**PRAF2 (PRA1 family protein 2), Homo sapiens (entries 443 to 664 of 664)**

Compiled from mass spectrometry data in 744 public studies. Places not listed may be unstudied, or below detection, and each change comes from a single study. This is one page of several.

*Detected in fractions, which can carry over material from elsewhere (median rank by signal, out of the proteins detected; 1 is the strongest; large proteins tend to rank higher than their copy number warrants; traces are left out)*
- P493-6 cells, membranes; #210 of 2700 (1 study)
- MRC-5 cells, membranes; #220 of 2800 (1 study)
- SK-N-BE(2)-C cells, plasma membrane; #330 of 4900 (1 study)
- SK-N-AS cells, plasma membrane; #320 of 4400 (1 study)
- myoblasts, membranes; #280 of 3000 (1 study)
- engineered vascular tissue, soluble extract; #490 of 8100 (1 study)
- NLF cells, plasma membrane; #370 of 4300 (1 study)
- HEK293F cells, microsomes; #360 of 3500 (1 study)
- neuroblastoma xenograft, plasma membrane; #400 of 4300 (1 study)
- ARPE-19 cells, late endosomes; #310 of 2400 (1 study)
- kidney tubulointerstitium, cellular fraction; #310 of 2000 (1 study)
- Kelly cells, plasma membrane; #410 of 3400 (1 study)
- iPSC-derived motor neurons, synaptosomes; #420 of 3300 (1 study)
- NGP cells, plasma membrane; #560 of 5500 (1 study)
- IMR-5 cells, plasma membrane; #560 of 4500 (1 study)
- SH-SY5Y cells, extracellular neuromelanin-like granules; #360 of 1900 (1 study)
- brain white matter, myelin; #590 of 4600 (1 study)
- cerebral cortex, sarkosyl-insoluble fraction; #380 of 1800 (1 study)
- foreskin fibroblasts, cytoplasm; #700 of 5900 (1 study)
- lung, extracellular vesicles; #400 of 1800 (1 study)
- substantia nigra, neuromelanin granules; #400 of 1800 (1 study)
- NBL-S cells, plasma membrane; #710 of 4800 (1 study)
- HEK293T cells, REEP5-positive ER membrane vesicles; #630 of 3700 (1 study)
- N/TERT keratinocytes, cell surface; #560 of 2800 (1 study)
- vascular smooth muscle cells, extracellular vesicles; #690 of 3900 (1 study)
- umbilical vein endothelial cells, mitochondria; #600 of 2900 (1 study)
- iPSC-derived cardiac fibroblast matrix, decellularized extracellular matrix; #870 of 5700 (1 study)
- lung adenocarcinoma cell lines, membranes; #560 of 2200 (1 study)
- blood plasma, extracellular vesicles; #620 of 2700 (2 studies, 500 to 750)
- ARPE-19 cells, early endosomes; #630 of 2600 (1 study)
- U2OS cells, nucleus; #700 of 3100 (1 study)
- fibroblasts, mitochondria-enriched membranes; #700 of 3100 (1 study)
- engineered vascular tissue, ECM-enriched extract (guanidine); #1200 of 7800 (1 study)
- U2OS cells, mitochondrial membranes; #800 of 3600 (1 study)
- fetal cortex cerebroids, insoluble extracellular matrix fraction; #660 of 2500 (1 study)
- rhabdomyosarcoma cells, membranes; #890 of 4500 (1 study)
- BEAS-2B cells, cytoplasm; #870 of 3800 (1 study)
- HEK293F cells, cytoplasm; #1100 of 5700 (1 study)
- SHEP21N cells, membranes; #920 of 3200 (1 study)
- cerebral cortex, microvessels; #1300 of 6100 (1 study)
- hippocampus, RIPA buffer extract; #1100 of 4200 (1 study)
- IMR-90 cells, insoluble fraction; #1600 of 7300 (1 study)
- HEK293 cells, nucleoplasm; #1200 of 4000 (1 study)

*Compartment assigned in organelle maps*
- endoplasmic reticulum (UniProt gives endosome membrane); MRC-5 cells, HFFF2 cells, liver, HEK293 cells
- cytoplasm (UniProt gives endosome membrane); MRC-5 cells, fibroblasts

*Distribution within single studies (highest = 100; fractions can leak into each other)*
- thyroid cancer cells 100, central nervous system cancer cell lines 69, skin cancer cell lines 49, autonomic ganglia cancer cell lines 41, down to haematopoietic and lymphoid cancer cell lines 12
- BT-549 cells 100, LCC2 cells 45, MCF7 cells 44, SK-BR-3 cells 40, down to HCC1937 cells 25
- MDA-MB-157 cells 100, T47D cells 37, SUM149PT cells 32, MCF7 cells 26, down to HCC38 cells 17
- hepatic stellate cells 100, liver sinusoidal endothelial cells 59, hepatocytes 22, Kupffer cells 9
- foreskin fibroblasts 100, embryoid bodies 48, embryonic stem cells 27
- foreskin fibroblasts 100, embryonic stem cells 28, embryoid bodies 24
- PL-21 cells 100, OCI-AML3 cells 96, UT-7 cells 52, HEL92.1.7 cells 40, down to SIG-M5 cells 16
- RPMI-7951 cells 100, A375 cells 60, SH-4 cells 38, SK-MEL-3 cells 34, down to SK-MEL-1 cells 9
- NALM-16 cells 100, TALL-104 cells 97, Jurkat cells 92, TANOUE cells 90, down to SEM cells 14
- TT cells 100, COR-L24 cells 38, KYSE-270 cells 34, SU.86.86 cells 13
- SK-N-AS cells 100, Jurkat cells 95, HEK293T cells 57, CAL-33 cells 22
- stromal vascular fraction 100, white adipose tissue 43, adipocytes 36
- SNU-387 cells 100, HLE cells 57, SNU-182 cells 55, PH5CH hepatocytes 47, down to Hep3B cells 4
- MCF7 cells 100, SK-MEL-147 cells 90, SK-MEL-2 cells 86, NCI-H1975 cells 81, down to LPS141 cells 14
- SNU-387 cells 100, HLE cells 57, SNU-182 cells 56, PH5CH cells 47, down to Hep3B cells 4
- astrocytes 100, GIN28 cells 66, GIN31 cells 64, GIN8 cells 45
- OVSAHO cells 100, CaOV3 cells 48, SK-OV-3 cells 33, KURAMOCHI cells 27, down to NIH:OVCAR-3 cells 11
- BT-549 cells 100, MDA-MB-231 cells 42, MCF10A cells 23
- fractions of HEK293T cells: REEP5-positive ER membrane vesicles 100, microsomes 6, whole 2
- fractions of HEK293T cells: SEC61b-positive ER membrane vesicles 100, microsomes 18, whole 10
- fractions of MDA-MB-231 cells: large extracellular vesicles 100, motile vesicles 39, blebbisomes 38, small extracellular vesicles 25

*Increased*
- human 1BR3-hTERT immortalized fibroblasts | 6 Gy irradiation (48 h) vs untreated, in PBRM1 knockout cells | 1.7x (n=2)
- human 22Rv1 prostate cancer cells vs human RWPE-1 benign prostate epithelial cells | 22Rv1 prostate cancer cells vs benign RWPE-1 cells, both in MEM | 3.5x (n=3)
- human A549 lung adenocarcinoma cells | bleomycin (60 ug/mL, 72 h) vs DMSO control | 1.7x (n=5)
- human A673 Ewing sarcoma cells with doxycycline-inducible EWSR1-FLI1 shRNA | doxycycline-induced EWSR1-FLI1 knockdown vs untreated | 1.9x (n=3)
- human ASC/TERT1 adipose-derived mesenchymal stem cells carrying an empty vector | osteogenic induction for 14 days vs growth medium (day 0), mock control cells | 2.8x (n=3)
- human BT-549 breast cancer cells vs human MCF-10A breast epithelial cells | BT-549 triple-negative breast cancer cells vs non-tumorigenic MCF-10A cells | 4.5x (n=9)
- brain microvessels isolated from post-mortem human cortex | development group (neonates and infants) vs children and adults | 1.5x (n=10)
- human cerebral organoids derived from stem cells | day 25 vs day 0 of differentiation | 2.4x (n=4)
- human cerebral organoids derived from stem cells | day 43 vs day 0 of differentiation | 2.2x (n=4)
- human cerebral organoids derived from stem cells | day 70 vs day 0 of differentiation | 2.3x (n=4)
- human cerebral organoids derived from stem cells | day 120 vs day 0 of differentiation | 2.2x (n=4)
- colorectal carcinoma tissue vs colorectal adenoma tissue | colorectal cancer vs adenoma | 1.6x (n=30)
- 10-week cortical organoids differentiated from human induced pluripotent stem cells vs human induced pluripotent stem cells (UCLiOO017-A-1 line) | cortical organoids (BrainPhys medium) vs undifferentiated iPSCs | quantified only in BrainPhys organoid (n=3)
- cultured human cells | STM METTL3 inhibitor vs DMSO | 1.3x (n=4)
- extracellular matrix purified from cultured human dermal fibroblasts with inducible shRNA, treated with sorbitol | doxycycline-induced anti-PRSS35 shRNA vs anti-PRSS35 shRNA without doxycycline (DMSO) | 1.9x (n=3)
- human neocortex-derived neuroepithelial stem cell cultures | 30 days of differentiation vs undifferentiated stem cells | 1.8x (n=3)
- human neocortex-derived neuroepithelial stem cell cultures | 60 days of differentiation vs undifferentiated stem cells | 2.9x (n=3)
- human neocortex-derived neuroepithelial stem cell cultures | 90 days of differentiation vs undifferentiated stem cells | 3.2x (n=3)
- human neocortex-derived neuroepithelial stem cell cultures | 120 days of differentiation vs undifferentiated stem cells | 3.4x (n=2)
- embryoid bodies differentiated from human hi12 iPSCs vs human hi12 induced pluripotent stem cells | embryoid bodies vs iPSCs | 1.8x (n=3)
- embryoid bodies differentiated from human H9 embryonic stem cells vs human H9 embryonic stem cells | embryoid body differentiation vs undifferentiated stem cells | 1.7x (n=3)
- patient-derived GNS166 glioma stem cells cultured as adherent neural stem cell cultures | 5 µM FRB44 vs untreated | 2.3x (n=4)
- human GSC456 glioblastoma stem cells | YRDC knockdown vs control knockdown, both in high threonine medium | 1.4x (n=4)
- human HEK293 cells | MRPS27 knockout vs wild type | 3.2x (n=4)
- human HEK293 cells | COX6B1 knockout vs wild type | 2.1x (n=3)
- human HEK293 cells | ATP5F1B knockout vs wild type | 2x (n=3)
- human HEK293T cells | chronic heat stress 39 °C for 4 days vs 37 °C, wild type | 2x (n=3)
- human HEK293T cells | chronic heat stress 39 °C for 4 days vs 37 °C, Hsp90α knockout | 2.4x (n=3)
- human HEK293T cells | chronic heat stress 39 °C for 4 days vs 37 °C, Hsp90β knockout | 2.3x (n=3)
- human HEK293T cells | DMAC1 knockout vs wild type | 1.6x (n=3)
- human HEK293T cells | MG132 vs DMSO in cysteine-free medium | 2x (n=4)
- CD34-positive hematopoietic stem cells from mobilized peripheral blood of healthy donors, expanded in vitro | 14 days on 3D PDMS scaffolds vs day 0 | 1.6x (n=4)
- human HT-1080 fibrosarcoma cells | miR-940 overexpression vs control pre-miR transfection | 2.8x (n=4)
- human HT29 colorectal cancer cells | PHD2 and GSTP1 double knockout vs control | 1.5x (n=3)
- human HT-29 colorectal adenocarcinoma cells | 50 µM mitragynine (24 h) vs DMSO vehicle | 1.7x (n=5)
- human hTERT RPE-1 retinal pigment epithelial cells | ionizing radiation-induced senescence vs proliferating cells | 1.7x (n=4)
- NP-40-insoluble fraction of human IMR90 lung fibroblasts | replicative senescent vs proliferative, both ATP-supplemented | 1.5x (n=4)
- proliferative early-passage human IMR90 lung fibroblasts | Inflachromene (5 days) vs untreated | 2x (n=3)
- human hiPSC-derived Ngn2-induced neurons vs human hiPSCs | Ngn2-induced neurons (18 days) vs hiPSCs | 4.7x (n=2)
- H9 human embryonic stem cells differentiating into induced neurons by NGN2 induction | day 1 vs day 0 of neuronal differentiation | 1.4x (n=2)
- H9 human embryonic stem cells differentiating into induced neurons by NGN2 induction | day 2 vs day 0 of neuronal differentiation | 2.5x (n=2)
- H9 human embryonic stem cells differentiating into induced neurons by NGN2 induction | day 4 vs day 0 of neuronal differentiation | 4.2x (n=2)
- H9 human embryonic stem cells differentiating into induced neurons by NGN2 induction | day 6 vs day 0 of neuronal differentiation | 6.5x (n=2); this study has 8 more such comparisons
- human iPSC-derived NGN2-induced glial-free excitatory neurons (igNeurons) differentiated from iPSCs | 9 days of differentiation vs undifferentiated iPSCs | 15x (n=3)
- human iPSC-derived NGN2-induced glial-free excitatory neurons (igNeurons) differentiated from iPSCs | day 40 neurons vs undifferentiated iPSCs | 23x (n=3)
- human iPSC-derived cells carrying doxycycline-inducible NGN2, cultured feeder-free | day 7 of neuronal induction vs undifferentiated iPSCs | 8.7x (n=3)
- human iPSC-derived cells carrying doxycycline-inducible NGN2, cultured feeder-free | day 14 of neuronal induction vs undifferentiated iPSCs | 12x (n=3)
- human iPSC-derived cardiomyocytes | day 60 vs day 5 of maturation, wild type | 2.1x (n=3)
- human iPSC-derived cardiomyocytes | day 60 vs day 5 of maturation, cTnC D65A mutant | 3.3x (n=3)
- human induced pluripotent stem cells differentiated into keratinocytes in culture | day 17 of differentiation vs day 0 | 2.4x (n=5)
- human Ff-I01 iPSCs differentiated into hepatocyte-like cells in 2D culture | day 7 of differentiation vs day 0 iPSCs | 2x (n=3)
- human Ff-I01 iPSCs differentiated into hepatocyte-like cells in 2D culture | day 9 of differentiation vs day 0 iPSCs | 2x (n=3)
- human Ff-I01 iPSCs differentiated into hepatocyte-like cells in 2D culture | day 11 of differentiation vs day 0 iPSCs | 2.1x (n=3)
- human Ff-I01 iPSCs differentiated into hepatocyte-like cells in 2D culture | day 13 of differentiation vs day 0 iPSCs | 1.7x (n=3); this study has 2 more such comparisons
- human LNCaP cells grown in charcoal-stripped serum medium | 10 nM R1881 vs ethanol vehicle | 1.7x (n=3)
- human LNCaP cells | compound T (48 h) vs DMSO | 2.4x (n=3)
- human LUHMES cells differentiated towards neurons in culture | day 15 of differentiation vs day 0, wild type | 6.4x (n=3)
- human MCF10A cells | TGF-β1 (10 days) vs untreated | 3.2x (n=2)
- human MDA-MB-231 breast cancer cells | palbociclib (7 days) vs DMSO, in serum-containing medium | 1.6x (n=2)
- human MDA-MB-231 breast cancer cells | palbociclib (7 days) vs DMSO, serum-free medium for the last 24 h | 1.5x (n=3)
- human MDA-MB-231 breast cancer cells vs human MCF-10A breast epithelial cells | MDA-MB-231 triple-negative breast cancer cells vs non-tumorigenic MCF-10A cells | 1.9x (n=9)
- human MHH-ES-1 Ewing sarcoma cells with doxycycline-inducible EWSR1-FLI1 shRNA | doxycycline-induced EWSR1-FLI1 knockdown vs untreated | 2.1x (n=3)
- human MIA PaCa-2 pancreatic cancer cells | JPH203 vs untreated | 1.3x (n=3)
- 3D neural stem cell spheroids derived from human SBAD2 iPSCs by neural induction vs human SBAD2 induced pluripotent stem cells | day 21 neural stem cells vs day 0 iPSCs | quantified only in D21 control (n=5)
- human PANC-1 pancreatic cancer cells | RMC-7977 (168 h) vs DMSO | 1.6x (n=3)
- human pancreatic ductal adenocarcinoma cells | sotorasib (3 days) vs DMSO | 1.6x (n=3)
- human pancreatic ductal adenocarcinoma cells | sotorasib (5 days) vs DMSO | 1.7x (n=3)
- pancreatic cells differentiated in vitro from human embryonic stem cell line HUES8 | day 59 duct-like organoids vs day 13 pancreatic progenitors | 1.5x (n=3)
- human RD-ES Ewing sarcoma cells with doxycycline-inducible EWSR1-FLI1 shRNA | doxycycline-induced EWSR1-FLI1 knockdown vs untreated | 1.7x (n=3)
- human ReNcell neural stem cells differentiated into neurons | day 3 vs day 0 of neuronal induction, 2D culture | 1.7x (n=2)
- human ReNcell neural stem cells differentiated into neurons | day 8 vs day 0 of neuronal induction, 2D culture | 2x (n=2)
- human ReNcell neural stem cells differentiated into neurons | day 18 vs day 0 of neuronal induction, 2D culture | 2.1x (n=2)
- human ReNcell neural stem cells differentiated into neurons | day 8 vs day 0 of neuronal induction, 3D culture | 1.8x (n=2)
- human ReNcell neural stem cells differentiated into neurons | day 18 vs day 0 of neuronal induction, 3D culture | 2.4x (n=2)
- in vitro differentiated human SGBS adipocytes | 10 µM TBBPA vs DMSO (8 days) | 2.2x (n=4)
- in vitro differentiated human SGBS adipocytes | 10 µM TCBPA vs DMSO (8 days) | 1.5x (n=4)
- human SH-SY5Y neuroblastoma cells | retinoic acid (7 days) vs vehicle | 2.4x (n=3)
- human SH-SY5Y neuroblastoma cells | differentiated vs undifferentiated, wild type | 3.1x (n=3)
- human SH-SY5Y neuroblastoma cells | retinoic acid in 10% FBS for 6 days vs undifferentiated | 3.9x (n=3)
- human SH-SY5Y neuroblastoma cells | retinoic acid then retinoic acid plus TPA in 10% FBS for 6 days vs undifferentiated | 4x (n=3)
- human SH-SY5Y neuroblastoma cells | retinoic acid in 3% FBS for 6 days vs undifferentiated | 4.7x (n=3)
- human SH-SY5Y neuroblastoma cells | retinoic acid then retinoic acid plus TPA in 3% FBS for 6 days vs undifferentiated | 2.4x (n=3)
- human SH-SY5Y neuroblastoma cells | differentiation for 10 days vs undifferentiated, wild type | 1.7x (n=3)
- PMA-differentiated human THP-1 macrophages vs human THP-1 cells | PMA-differentiated M0 macrophages vs undifferentiated THP-1 monocytes | 3.1x (n=3)
- human U1 promonocytic cells latently infected with HIV-1 | DON vs untreated | 1.7x (n=3)
- human U1 promonocytic cells latently infected with HIV-1 | DON plus prostratin vs untreated | 1.5x (n=3)
- human U937 promonocytic cells | DON vs untreated | 1.6x (n=3)
- human U937 promonocytic cells | DON plus prostratin vs untreated | 1.7x (n=3)
- human UM-Chor1 chordoma cells expressing Cas9 | TBXT-inhibiting DARPin D4 vs control DARPin E3_5, both with non-targeting sgRNA | 1.7x (n=3)

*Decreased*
- human oocytes and preimplantation embryos from clinically discarded material | 2-cell embryo vs germinal vesicle oocyte | 4x (n=2)
- human A375 melanoma cells | gemcitabine (20 nM, 24 h) vs untreated | 1.6x (n=3)
- engineered cardiac microtissues from human embryonic stem cell-derived cardiomyocytes and fibroblasts | hESC-macrophage engraftment vs no macrophages, day 3 | 2.1x (n=7)
- adipocytes differentiated in culture from stromal vascular fraction cells of human subcutaneous adipose tissue | rosiglitazone vs solvent control | 1.6x (n=7)
- human HCT116 colorectal cancer cells | BRG1 knockout after 8 months vs early time point | 1.4x (n=2)
- human induced pluripotent stem cells 201B7 vs human dermal fibroblasts HDF1388 in culture | iPSC 201B7 vs parental dermal fibroblasts | 4.9x (n=3)
- human jejunal enteroids derived from adult stem cells | basal-out suspension culture vs Matrigel culture, both in differentiation medium for 6 days | 11x (n=4)
- human jejunal enteroids derived from adult stem cells | apical-out suspension culture vs Matrigel culture, both in differentiation medium for 6 days | 7.6x (n=4)
- human MCF7 breast cancer cells | miR-200c knockout vs wild type, both treated with 5 µM doxorubicin for 6 h | 1.7x (n=3)
- human PC3 prostate cancer cells vs human RWPE-1 benign prostate epithelial cells | PC3 prostate cancer cells vs benign RWPE-1 cells, both in MEM | quantified only in RWPE-1 MEM (n=3)
- human PSN1 pancreatic cancer cells | JNJ-64619178 plus indisulam (96 h) vs DMSO | 1.7x (n=8)
- tissue-engineered human veins | reconditioning with whole blood vs decellularized | 1.5x (n=15)

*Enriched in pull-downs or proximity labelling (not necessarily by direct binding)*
- avidin pull-downs of clicked proteomes from human A549 cells | STA-181 probe vs DMSO | 4.2x (n=4)
- anti-FLAG pull-downs from human AC16 cardiomyocytes | FLAG-PLIN5 pull-down vs FLAG-β-Gal pull-down | quantified only in PLIN5 wt IP (n=3)
- anti-FLAG pull-downs from human AC16 cardiomyocytes | FLAG-PLIN5(Δ461-463) pull-down vs FLAG-β-Gal pull-down | quantified only in PLIN5 Δ461-463 IP (n=3)
- GFP pull-downs from human cultured epithelial cells | TXNDC15-GFP pull-down vs control IP | 13x (n=2)
- anti-FLAG pull-downs from human HaCaT keratinocytes expressing FLAG-tagged dengue virus envelope protein | E273T envelope pull-down vs control pull-down | quantified only in HaCaT E273T (n=3)
- BirA*-FLAG bait BioID streptavidin pull-downs from human Flp-In T-REx 293 cells | Kir2.1 wild-type BioID vs transmembrane control BioID | 9.1x (n=3)
- probe-labelled, click-enriched proteins from human HEK293T cells overexpressing ZDHHC20 | ZDHHC20(Y181G) vs wild-type ZDHHC20, both labelled with 18-Bz probe | 3.6x (n=4)
- probe-labelled, click-enriched proteins from human HEK293T cells overexpressing ZDHHC7 | ZDHHC7(L57G) vs wild-type ZDHHC7, both labelled with 20-Bz probe | 2.4x (n=4)
- click chemistry streptavidin pull-downs (hydroxylamine eluted) from human HEK293T cells | alk-16 labelling vs DMSO, both hydroxylamine eluted | quantified only in alk-16 (n=3)
- anti-FLAG pull-downs from human HEK293T cells | FLAG-USP19 pull-down vs FLAG-MXRA8 pull-down | 2.8x (n=4)
- anti-myc pull-downs from human HEK293T cells | EMC1-myc (Bpa variants) pull-down vs empty vector control | 4x (n=4)
- anti-FLAG pull-downs from human HEK293T cells transfected with 3xFLAG-tagged constructs | 3xFLAG-SidL-H571A pull-down vs 3xFLAG-GFP pull-down | quantified only in SidL-H571A bait (n=3)
- streptavidin pull-downs from ER membrane fractions of human HEK293T cells treated with oleic acid | TurboID-TMEM120A vs TurboID-NES | 7.6x (n=3)
- WEL028 probe streptavidin pull-downs from human HL-60 cells differentiated towards macrophages with PMA (16 nM, 48 h) | WEL028 (1 µM, 48 h) probe pull-down vs DMSO vehicle, FES S700C knock-in | quantified only in S700C WEL028 (n=3)
- GFP-Trap pull-downs from lentivirally transduced human HUVECs | mEGFP-SEC22B pull-down vs mEGFP alone pull-down | quantified only in SEC22B-GFP (n=3)
- anti-FLAG pull-downs from human MDA-MB-231 cells | Flag-UBL3 pull-down vs Flag empty vector | quantified only in Flag-UBL3 (n=3)
- avidin pull-downs of clicked proteomes from human MDA-MB-468 breast cancer cells | STA-181 probe vs DMSO | 3.1x (n=4)
- streptavidin pull-downs from human cells with doxycycline-induced NRAS Q61R expression after 14 days of senescence induction | 673A-MA probe pull-down vs DMSO no-probe control | 9.1x (n=4)
- StcE E447D mucin pull-downs from human OVCAR-3 ovarian cancer cell lysate vs human OVCAR-3 ovarian cancer cell lysate | StcE E447D pull-down vs unenriched lysate | 14x (n=3)
- streptavidin pull-downs from patient-derived glioblastoma culture U3017MG | surface-biotinylated capture vs control capture, hypoxia | quantified only in Surface hypoxia (n=3)
- biotin-azide Neutravidin pull-downs of photo-crosslinked probe-labelled proteins from human SJSA-1 cells | OB-b3 probe (1 µM) vs null probe (20 µM) | 3.4x (n=4)
- biotin-azide Neutravidin pull-downs of photo-crosslinked probe-labelled proteins from human SJSA-1 cells | OP-1 probe (10 µM) vs null probe (20 µM) | 2.5x (n=4)
- biotin-azide Neutravidin pull-downs of photo-crosslinked probe-labelled proteins from human SJSA-1 cells | PP-2 probe (5 µM) vs null probe (20 µM) | 3.5x (n=4)
- streptavidin-type (NeutrAvidin) enrichment of probe-labelled proteins from human SJSA-1 cells | OB-b3 probe vs parent compound OB-b alone | 6x (n=4)
- biotin-neutravidin enrichments of photo-crosslinked, clicked proteins from human SJSA-1 osteosarcoma cells | probe PP-2 vs parent compound without probe | quantified only in probe (n=4)
- avidin pull-downs of clicked proteomes from human SK-BR-3 breast cancer cells | STA-181 probe vs DMSO | quantified only in SK-BR-3 probe (n=4)
- surface-biotinylated proteins from human U-87 MG glioblastoma cells | biotin-labelled surface pull-down vs no-biotin control | quantified only in U87 biotin (n=3)
- streptavidin pull-downs from human U87MG glioma cells | surface-biotinylated capture vs control capture, hypoxia | quantified only in Surface hypoxia (n=3)
- streptavidin pull-downs from human U87MG glioma cells | endocytosed biotinylated capture vs control capture, normoxia | 3.8x (n=3)
- streptavidin pull-downs from human U87MG glioma cells | endocytosed biotinylated capture vs control capture, hypoxia | quantified only in Endocytosed hypoxia (n=3)

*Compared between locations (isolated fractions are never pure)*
- Homo sapiens | primary adipocytes vs stromal vascular fraction | 2.6x lower (n=7)
- extracellular vesicles isolated by density gradient from postmortem brain tissue of individuals with Alzheimer's disease | density fraction 4 (endo-lysosomal-enriched EVs) vs fraction 1 (plasma membrane-enriched EVs) | 2.6x higher (n=8)
- extracellular vesicles isolated by density gradient from postmortem brain tissue of individuals with Alzheimer's disease | density fraction 8 vs fraction 1 | 5.9x higher (n=5)
- archival FFPE triple-negative breast cancer tissue, laser-microdissected cellular neighborhoods | immune-enriched vs tumor-enriched cellular neighborhood | 1.9x lower (n=4)
- Homo sapiens | cancer-associated fibroblasts vs cancer cell lines | 6.5x higher (n=3)
- Homo sapiens CD4+ T cells | membrane/organelle fraction vs cytosol, resting cells | 4.2x higher (n=3)
- cortical brain tissue of healthy adult humans | isolated cerebral vessels vs bulk cortical tissue | 4x higher (n=4)
- Homo sapiens | foreskin fibroblasts vs H9 embryonic stem cells | 3.5x higher (n=3)
- Homo sapiens | foreskin fibroblasts vs HS980 embryonic stem cells | 3.1x higher (n=3)
- Homo sapiens foreskin fibroblasts | nuclear vs cytoplasmic fraction, mock-infected | 4.2x lower (n=3)
- Homo sapiens | immortalized HCMEC/D3 cells vs primary HBMVEC | 1.6x lower (n=3)
- Homo sapiens | HCT116 vs HCT15 cells, both with BSA vehicle | 2.8x higher (n=6)
- Homo sapiens HEK293F cells | nuclear fraction vs cytoplasmic fraction | quantified only in cytoplasm input (n=4)
- Homo sapiens | hepatic stellate cells vs hepatocytes | 4.8x higher (n=3)
- Homo sapiens | KURAMOCHI vs OVSAHO cells | 3.7x lower (n=6)
- Homo sapiens | KURAMOCHI vs NIHOVCAR3 cells | 2.4x higher (n=6)
- Homo sapiens | KURAMOCHI vs CAOV3 cells | 1.8x lower (n=6)
- sorted cells of the IDH1-mutant astrocytoma-derived line LGG275 after growth factor withdrawal | CD44-negative GLAST-negative oligodendrocyte-like cells vs CD44-positive GLAST-positive astrocyte-like cells | 1.6x lower (n=3)
- Homo sapiens | liver sinusoidal endothelial cells vs hepatocytes | 2.6x higher (n=3)
- Homo sapiens | islets vs exocrine tissue, non-pregnant | 2.3x higher (n=6)
- Homo sapiens | PC3 vs 22RV1 cells, both vehicle controls in full medium | quantified only in 22RV1 control (n=2)
- Homo sapiens prefrontal cortex | large EVs vs small EVs, both from non-demented controls | 5.1x lower (n=3, technical repeats)
- Homo sapiens | whole adipose tissue vs stromal vascular fraction | 2x lower (n=7)

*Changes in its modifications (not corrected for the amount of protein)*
- K159 ubiquitination (GlyGly-Lys) (O60831): human A549-ACE2 cells | SARS-CoV-2 infection (24 h) vs mock | 2.3x higher (n=4)
- K159 ubiquitination (diGly remnant on lysine) (O60831): human SH-SY5Y cells | CCNF knockout vs wild type | 1.9x higher (n=4)